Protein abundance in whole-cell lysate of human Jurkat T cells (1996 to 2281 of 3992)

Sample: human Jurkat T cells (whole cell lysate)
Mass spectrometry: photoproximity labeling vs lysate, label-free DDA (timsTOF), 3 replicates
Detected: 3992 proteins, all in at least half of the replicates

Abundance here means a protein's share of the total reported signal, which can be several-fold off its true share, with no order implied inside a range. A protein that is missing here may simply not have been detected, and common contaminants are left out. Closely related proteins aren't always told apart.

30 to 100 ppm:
AAGAB – Alpha- and gamma-adaptin-binding protein p34
AAR2 – Protein AAR2 homolog
AARS2 – Alanine--tRNA ligase, mitochondrial
AASDHPPT – L-aminoadipate-semialdehyde dehydrogenase-phosphopantetheinyl transferase
ABCB10 – ATP-binding cassette sub-family B member 10, mitochondrial
ABHD10 – Palmitoyl-protein thioesterase ABHD10, mitochondrial
ABRAXAS2 – BRISC complex subunit Abraxas 2
ACAA2 – 3-ketoacyl-CoA thiolase, mitochondrial
ACD – Adrenocortical dysplasia protein homolog
ACOT13 – Acyl-coenzyme A thioesterase 13
ADNP – Activity-dependent neuroprotector homeobox protein
AKAP8 – A-kinase anchor protein 8
ALDH5A1 – Succinate-semialdehyde dehydrogenase, mitochondrial
ALG5 – Dolichyl-phosphate beta-glucosyltransferase
ANKFY1 – Rabankyrin-5
AP1G1 – AP-1 complex subunit gamma-1
ARL1 – ADP-ribosylation factor-like protein 1
ASH2L – Set1/Ash2 histone methyltransferase complex subunit ASH2
ATP6V1E1 – V-type proton ATPase subunit E 1
ATP6V1F – V-type proton ATPase subunit F
ATXN3 – Ataxin-3
AUP1 – Lipid droplet-regulating VLDL assembly factor AUP1
BCAP31 – B-cell receptor-associated protein 31
BCAT2 – Branched-chain-amino-acid aminotransferase, mitochondrial
BCKDHA – 2-oxoisovalerate dehydrogenase subunit alpha, mitochondrial
BLOC1S1 – Biogenesis of lysosome-related organelles complex 1 subunit 1
BMP2K – BMP-2-inducible protein kinase
BRI3BP – BRI3-binding protein
CASP2 – Caspase-2
CDC23 – Cell division cycle protein 23 homolog
CDKAL1 – Threonylcarbamoyladenosine tRNA methylthiotransferase
CEBPZ – CCAAT/enhancer-binding protein zeta
CEP97 – Centrosomal protein of 97 kDa
CHCHD4 – Mitochondrial intermembrane space import and assembly protein 40
CHEK1 – Serine/threonine-protein kinase Chk1
CIAO1 – Probable cytosolic iron-sulfur protein assembly protein CIAO1
CKAP2 – Cytoskeleton-associated protein 2
CKAP4 – Cytoskeleton-associated protein 4
CKS2 – Cyclin-dependent kinases regulatory subunit 2
CLASP2 – CLIP-associating protein 2
CNOT3 – CCR4-NOT transcription complex subunit 3
CNPY3 – Protein canopy homolog 3
COG1 – Conserved oligomeric Golgi complex subunit 1
COG5 – Conserved oligomeric Golgi complex subunit 5
COPS7A – COP9 signalosome complex subunit 7a
CORO7 – Coronin-7
DAD1 – Dolichyl-diphosphooligosaccharide--protein glycosyltransferase subunit DAD1
DAXX – Death domain-associated protein 6
DCAF13 – DDB1- and CUL4-associated factor 13
DCTN4 – Dynactin subunit 4
DCXR – L-xylulose reductase
DDX51 – ATP-dependent RNA helicase DDX51
DDX54 – ATP-dependent RNA helicase DDX54
DDX55 – ATP-dependent RNA helicase DDX55
DHX29 – ATP-dependent RNA helicase DHX29
DHX37 – Probable ATP-dependent RNA helicase DHX37
DHX40 – Probable ATP-dependent RNA helicase DHX40
DLG1 – Disks large homolog 1
DNAAF5 – Dynein axonemal assembly factor 5
DNAJC21 – DnaJ homolog subfamily C member 21
DNAJC7 – DnaJ homolog subfamily C member 7
DOCK10 – Dedicator of cytokinesis protein 10
DOHH – Deoxyhypusine hydroxylase
EEFSEC – Selenocysteine-specific elongation factor
EFL1 – Elongation factor-like GTPase 1
EHD3 – EH domain-containing protein 3
EIF2B3 – Translation initiation factor eIF2B subunit gamma
EIF2B5 – Translation initiation factor eIF2B subunit epsilon
ELF1 – ETS-related transcription factor Elf-1
ELP1 – Elongator complex protein 1
EXOSC2 – Exosome complex component RRP4
EXOSC4 – Exosome complex component RRP41
FBXO22 – F-box only protein 22
FHIP2A – FHF complex subunit HOOK interacting protein 2A
FLI1 – Friend leukemia integration 1 transcription factor
FMR1 – Fragile X messenger ribonucleoprotein 1
GABARAPL2 – Gamma-aminobutyric acid receptor-associated protein-like 2
GADD45GIP1 – Large ribosomal subunit protein mL64
GALK1 – Galactokinase
GAMT – Guanidinoacetate N-methyltransferase
GAS2 – Growth arrest-specific protein 2
GATD1 – Glutamine amidotransferase-like class 1 domain-containing protein 1
GLUL – Glutamine synthetase
GNE – Bifunctional UDP-N-acetylglucosamine 2-epimerase/N-acetylmannosamine kinase
GNG2 – Guanine nucleotide-binding protein G(I)/G(S)/G(O) subunit gamma-2
GOSR2 – Golgi SNAP receptor complex member 2
GPALPP1 – GPALPP motifs-containing protein 1
GRIPAP1 – GRIP1-associated protein 1
GTF3C4 – General transcription factor 3C polypeptide 4
HAX1 – HCLS1-associated protein X-1
HDHD2 – Haloacid dehalogenase-like hydrolase domain-containing protein 2
HEATR3 – HEAT repeat-containing protein 3
HEXB – Beta-hexosaminidase subunit beta
HEXIM1 – Protein HEXIM1
HIRIP3 – HIRA-interacting protein 3
HMG20A – High mobility group protein 20A
HSBP1 – Heat shock factor-binding protein 1
HSD17B12 – Very-long-chain 3-oxoacyl-CoA reductase
IAH1 – Isoamyl acetate-hydrolyzing esterase 1 homolog
IMP3 – U3 small nucleolar ribonucleoprotein protein IMP3
INTS13 – Integrator complex subunit 13
INTS14 – Integrator complex subunit 14
IPO11 – Importin-11
IPO7 – Importin-7
IPO8 – Importin-8
IRF2BP1 – Interferon regulatory factor 2-binding protein 1
ITGAL – Integrin alpha-L
ITGB2 – Integrin beta-2
KATNB1 – Katanin p80 WD40 repeat-containing subunit B1
KIF3A – Kinesin-like protein KIF3A
KLC4 – Kinesin light chain 4
KTI12 – Protein KTI12 homolog
L2HGDH – L-2-hydroxyglutarate dehydrogenase, mitochondrial
LACTB – Serine beta-lactamase-like protein LACTB, mitochondrial
LAMP1 – Lysosome-associated membrane glycoprotein 1
LAMP2 – Lysosome-associated membrane glycoprotein 2
LARS2 – Leucine--tRNA ligase, mitochondrial
LCMT1 – Leucine carboxyl methyltransferase 1
LNPEP – Leucyl-cystinyl aminopeptidase
LSM14B – Protein LSM14 homolog B
MACF1 – Microtubule-actin cross-linking factor 1, isoforms 1/2/3/4/5
MED20 – Mediator of RNA polymerase II transcription subunit 20
MED4 – Mediator of RNA polymerase II transcription subunit 4
METAP2 – Methionine aminopeptidase 2
METTL1 – tRNA (guanine-N(7)-)-methyltransferase
MICAL1 – [F-actin]-monooxygenase MICAL1
MNAT1 – CDK-activating kinase assembly factor MAT1
MPDU1 – Mannose-P-dolichol utilization defect 1 protein
MPHOSPH10 – U3 small nucleolar ribonucleoprotein protein MPP10
MRFAP1 – MORF4 family-associated protein 1
MRPL37 – Large ribosomal subunit protein mL37
MRPL38 – Large ribosomal subunit protein mL38
MRPL44 – Large ribosomal subunit protein mL44
MRPL45 – Large ribosomal subunit protein mL45
MRPL50 – Large ribosomal subunit protein mL50
MRPS23 – Small ribosomal subunit protein mS23
MRPS25 – Small ribosomal subunit protein mS25
MRPS9 – Small ribosomal subunit protein uS9m
MTPAP – Poly(A) RNA polymerase, mitochondrial
MYO1B – Unconventional myosin-Ib
MYO7B – Unconventional myosin-VIIb
NAA50 – N-alpha-acetyltransferase 50
NCAPD3 – Condensin-2 complex subunit D3
NCBP1 – Nuclear cap-binding protein subunit 1
NCLN – BOS complex subunit NCLN
NDUFA7 – NADH dehydrogenase [ubiquinone] 1 alpha subcomplex subunit 7
NDUFS1 – NADH-ubiquinone oxidoreductase 75 kDa subunit, mitochondrial
NDUFS6 – NADH dehydrogenase [ubiquinone] iron-sulfur protein 6, mitochondrial
NEK9 – Serine/threonine-protein kinase Nek9
NELFCD – Negative elongation factor C/D
NELFE – Negative elongation factor E
NFKB1 – Nuclear factor NF-kappa-B p105 subunit
NFS1 – Cysteine desulfurase
NHLRC2 – NHL repeat-containing protein 2
NIT1 – Deaminated glutathione amidase
NLN – Neurolysin, mitochondrial
NOC3L – Nucleolar complex protein 3 homolog
NOP16 – Nucleolar protein 16
NOP53 – Ribosome biogenesis protein NOP53
NSA2 – Ribosome biogenesis protein NSA2 homolog
NSD2 – Histone-lysine N-methyltransferase NSD2
NSL1 – Kinetochore-associated protein NSL1 homolog
NUP58 – Nucleoporin p58/p45
NUSAP1 – Nucleolar and spindle-associated protein 1
OCIAD2 – OCIA domain-containing protein 2
ORC2 – Origin recognition complex subunit 2
OSBPL11 – Oxysterol-binding protein-related protein 11
OSBPL9 – Oxysterol-binding protein-related protein 9
OSTF1 – Osteoclast-stimulating factor 1
OTULIN – Ubiquitin thioesterase otulin
PBRM1 – Protein polybromo-1
PC – Pyruvate carboxylase, mitochondrial
PCF11 – Pre-mRNA cleavage complex 2 protein Pcf11
PCMT1 – Protein-L-isoaspartate(D-aspartate) O-methyltransferase
PDCD11 – Protein RRP5 homolog
PDHA1 – Pyruvate dehydrogenase E1 component subunit alpha, somatic form, mitochondrial
PDHX – Pyruvate dehydrogenase protein X component, mitochondrial
PEPD – Xaa-Pro dipeptidase
PEX5 – Peroxisomal targeting signal 1 receptor
PHF14 – PHD finger protein 14
PHIP – PH-interacting protein
PIH1D1 – PIH1 domain-containing protein 1
PITHD1 – PITH domain-containing protein 1
PNO1 – RNA-binding protein PNO1
PNPLA6 – Patatin-like phospholipase domain-containing protein 6
PNPT1 – Polyribonucleotide nucleotidyltransferase 1, mitochondrial
POLA1 – DNA polymerase alpha catalytic subunit
POLR1B – DNA-directed RNA polymerase I subunit RPA2
POLR2G – DNA-directed RNA polymerase II subunit RPB7
POLR2H – DNA-directed RNA polymerases I, II, and III subunit RPABC3
PPIP5K2 – Inositol hexakisphosphate and diphosphoinositol-pentakisphosphate kinase 2
PPM1H – Protein phosphatase 1H
PPP2R5E – Serine/threonine-protein phosphatase 2A 56 kDa regulatory subunit epsilon isoform
PRKAR2A – cAMP-dependent protein kinase type II-alpha regulatory subunit
PRKRA – Interferon-inducible double-stranded RNA-dependent protein kinase activator A
PRMT3 – Protein arginine N-methyltransferase 3
PRMT8 – Protein arginine N-methyltransferase 8
PRPF38B – Pre-mRNA-splicing factor 38B
PSMB9 – Proteasome subunit beta type-9
PSME3IP1 – PSME3-interacting protein
PTPN2 – Tyrosine-protein phosphatase non-receptor type 2
PUM1 – Pumilio homolog 1
PUM2 – Pumilio homolog 2
RACGAP1 – Rac GTPase-activating protein 1
RAD23A – UV excision repair protein RAD23 homolog A
RAD23B – UV excision repair protein RAD23 homolog B
RBBP5 – Retinoblastoma-binding protein 5
RBM15 – RNA-binding protein 15
RBM23 – Probable RNA-binding protein 23
RBX1 – E3 ubiquitin-protein ligase RBX1
RCL1 – RNA 3'-terminal phosphate cyclase-like protein
REPS1 – RalBP1-associated Eps domain-containing protein 1
RIC8A – Chaperone Ric-8A
RIOK2 – Serine/threonine-protein kinase RIO2
RNF126 – E3 ubiquitin-protein ligase RNF126
RNF2 – E3 ubiquitin-protein ligase RING2
RNMT – mRNA cap guanine-N(7) methyltransferase
RPIA – Ribose-5-phosphate isomerase
RPRD2 – Regulation of nuclear pre-mRNA domain-containing protein 2
RPS27L – Ribosomal protein eS27-like
RTCA – RNA 3'-terminal phosphate cyclase
RWDD1 – RWD domain-containing protein 1
SCML2 – Sex comb on midleg-like protein 2
SCYL1 – N-terminal kinase-like protein
SDAD1 – Protein SDA1 homolog
SEC16A – Protein transport protein Sec16A
SEC23IP – SEC23-interacting protein
SEC24A – Protein transport protein Sec24A
SERPINB8 – Serpin B8
SETD3 – Actin-histidine N-methyltransferase
SETMAR – Histone-lysine N-methyltransferase SETMAR
SH2D1A – SH2 domain-containing protein 1A
SH3GL1 – Endophilin-A2
SH3GLB2 – Endophilin-B2
SKP2 – S-phase kinase-associated protein 2
SLC25A6 – ADP/ATP translocase 3
SMARCAD1 – SWI/SNF-related matrix-associated actin-dependent regulator of chromatin subfamily A containing DEAD/H box 1
SMARCD2 – SWI/SNF-related matrix-associated actin-dependent regulator of chromatin subfamily D member 2
SNAPIN – SNARE-associated protein Snapin
SNF8 – Vacuolar-sorting protein SNF8
SRPK2 – SRSF protein kinase 2
STK4 – Serine/threonine-protein kinase 4
STX12 – Syntaxin-12
SUN2 – SUN domain-containing protein 2
SUPV3L1 – ATP-dependent RNA helicase SUPV3L1, mitochondrial
TAP1 – Antigen peptide transporter 1
TFIP11 – Tuftelin-interacting protein 11
THUMPD1 – THUMP domain-containing protein 1
TKFC – Triokinase/FMN cyclase
TLE3 – Transducin-like enhancer protein 3
TMED2 – Transmembrane emp24 domain-containing protein 2
TMED4 – Transmembrane emp24 domain-containing protein 4
TMEM214 – Transmembrane protein 214
TPMT – Thiopurine S-methyltransferase
TPRKB – EKC/KEOPS complex subunit TPRKB
TRA2A – Transformer-2 protein homolog alpha
TRBC2 – T cell receptor beta constant 2
TRIM33 – E3 ubiquitin-protein ligase TRIM33
TRIR – Telomerase RNA component interacting RNase
TRMT2A – tRNA (uracil-5-)-methyltransferase homolog A
TTC5 – Tetratricopeptide repeat protein 5
TTI2 – TELO2-interacting protein 2
TUBA1C – Tubulin alpha-1C chain
TUT1 – Speckle targeted PIP5K1A-regulated poly(A) polymerase
TXLNG – Gamma-taxilin
UAP1 – UDP-N-acetylhexosamine pyrophosphorylase
UBE2V1 – Ubiquitin-conjugating enzyme E2 variant 1
UBE2V2 – Ubiquitin-conjugating enzyme E2 variant 2
UBR5 – E3 ubiquitin-protein ligase UBR5
UNC119B – Protein unc-119 homolog B
UNC13D – Protein unc-13 homolog D
UPF2 – Regulator of nonsense transcripts 2
UQCRB – Cytochrome b-c1 complex subunit 7
URB2 – Unhealthy ribosome biogenesis protein 2 homolog
UTP15 – U3 small nucleolar RNA-associated protein 15 homolog
UTP20 – Small subunit processome component 20 homolog
VASP – Vasodilator-stimulated phosphoprotein
VPS18 – Vacuolar protein sorting-associated protein 18 homolog
VTA1 – Vacuolar protein sorting-associated protein VTA1 homolog
WASHC2A – WASH complex subunit 2A
WDR3 – WD repeat-containing protein 3
WDR33 – pre-mRNA 3' end processing protein WDR33
XPOT – Exportin-T
YTHDF3 – YTH domain-containing family protein 3
ZC3H13 – Zinc finger CCCH domain-containing protein 13
ZNRD2 – Protein ZNRD2